**FUBP1 (Uncharacterized protein), Canis lupus**

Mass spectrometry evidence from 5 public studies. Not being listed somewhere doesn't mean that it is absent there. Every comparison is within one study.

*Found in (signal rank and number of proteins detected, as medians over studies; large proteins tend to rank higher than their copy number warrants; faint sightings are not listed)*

- endothelial colony-forming cells — no. 580 of 7200 (1 study)
- mammary tumor — no. 400 of 2000 (1 study)
- MDCK cells (Canis lupus familiaris with Influenza A virus) — no. 330 of 1300 (1 study)
- SI-6 cells (Canis lupus familiaris with Influenza A virus) — no. 370 of 1300 (1 study)

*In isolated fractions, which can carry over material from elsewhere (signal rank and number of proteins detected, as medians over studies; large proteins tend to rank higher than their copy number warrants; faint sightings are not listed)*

- dog uterine stromal cells, extracellular vesicles — no. 330 of 2200 (1 study)
- jejunum, mucus — no. 990 of 3500 (1 study)